# Zea mays ZEAMMB73_Zm00001d046352 – Elongation factor 1-gamma 3

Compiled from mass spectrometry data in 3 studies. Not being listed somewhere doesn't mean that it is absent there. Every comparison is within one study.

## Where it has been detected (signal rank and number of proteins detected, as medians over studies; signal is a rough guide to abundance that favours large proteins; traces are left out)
* root (Zea mays with Herbaspirillum seropedicae)	rank 350 of 1000 (1 study)
* leaf	rank 780 of 1700 (1 study)
* embryo	rank 840 of 1700 (1 study)
* callus	rank 900 of 1400 (1 study)